# ATG29 Autophagy-related protein 29, Saccharomyces cerevisiae

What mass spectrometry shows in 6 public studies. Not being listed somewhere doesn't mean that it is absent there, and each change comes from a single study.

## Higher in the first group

• desiccated and rehydrated soluble fraction vs total lysate — clarified lysate of Saccharomyces cerevisiae BY4742 cells from log-phase culture — 1.6x (n=3)

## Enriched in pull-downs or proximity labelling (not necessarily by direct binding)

• Atg1-3GFP pull-down vs GFP alone — anti-GFP pull-downs from phosphate-starved (8 h) Saccharomyces cerevisiae cells — quantified only in Atg1-GFP (n=4)
• Atg11-3GFP pull-down vs GFP alone — anti-GFP pull-downs from phosphate-starved (8 h) Saccharomyces cerevisiae cells — quantified only in Atg11-GFP (n=4)
• Atg1-3GFP pull-down in atg11 deletion cells vs GFP alone — anti-GFP pull-downs from phosphate-starved (8 h) Saccharomyces cerevisiae cells — quantified only in Atg1-GFP in atg11 deletion (n=4)
• GFP-Atg11 pull-down vs GFP alone — anti-GFP pull-downs from phosphate-starved Saccharomyces cerevisiae cells — quantified only in Atg11 with Pho81 (n=4)

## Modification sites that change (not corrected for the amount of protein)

• S106 phosphorylation (Q12092): rapamycin for 1 h vs untreated, in npr1 deletion cells — Saccharomyces cerevisiae cells grown in synthetic dextrose complete medium — 8.5x higher (n=3)
• S106 phosphorylation (Q12092): nitrogen starvation vs exponential growth, wild type — Saccharomyces cerevisiae wild-type cells grown in synthetic dextrose complete medium — 10x higher (n=6)
• S187 phosphorylation (Q12092): nitrogen starvation vs exponential growth, wild type — Saccharomyces cerevisiae wild-type cells grown in synthetic dextrose complete medium — 1.8x lower (n=6)
• S188 phosphorylation (Q12092): nitrogen starvation vs exponential growth, wild type — Saccharomyces cerevisiae wild-type cells grown in synthetic dextrose complete medium — 1.5x lower (n=6)
• S188 phosphorylation (Q12092): starvation vs exponential growth — Saccharomyces cerevisiae BY4741 cells — 2.4x higher (n=2)
• S201 phosphorylation (Q12092): rapamycin for 1 h vs untreated, in npr1 deletion cells — Saccharomyces cerevisiae cells grown in synthetic dextrose complete medium — 6.8x higher (n=3)
• S201 phosphorylation (Q12092): nitrogen starvation vs exponential growth, wild type — Saccharomyces cerevisiae wild-type cells grown in synthetic dextrose complete medium — 11x higher (n=6)
• S97 phosphorylation (Q12092): 8 days of starvation vs exponential growth, both untreated — Saccharomyces cerevisiae cells grown in SD medium — quantified only in day 8 untreated (n=3)